**Oryza sativa Os10g0492101 Os10g0492101 protein [A0A0P0XW86]**

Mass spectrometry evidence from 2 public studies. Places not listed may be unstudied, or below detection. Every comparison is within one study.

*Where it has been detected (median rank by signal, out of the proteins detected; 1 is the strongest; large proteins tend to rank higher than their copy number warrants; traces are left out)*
- shoot (Oryza sativa with Rhizoctonia solani); #1500 of 4300 (1 study)
- shoot; #1500 of 4300 (1 study)
- seedling; #1600 of 4200 (1 study)